## Os08g0559400 (Peptidyl-prolyl cis-trans isomerase) in Oryza sativa

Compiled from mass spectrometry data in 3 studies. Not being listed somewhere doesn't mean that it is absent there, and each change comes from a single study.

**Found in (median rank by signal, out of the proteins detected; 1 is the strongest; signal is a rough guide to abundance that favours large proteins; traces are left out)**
cultured cells; rank 1100 of 1900 (1 study)
leaf; rank 2800 of 7700 (2 studies, 2800 to 2900)
seed; rank 4100 of 6000 (1 study)

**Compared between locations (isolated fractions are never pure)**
seed vs leaf, in Oryza sativa: 2-fold lower (n=3)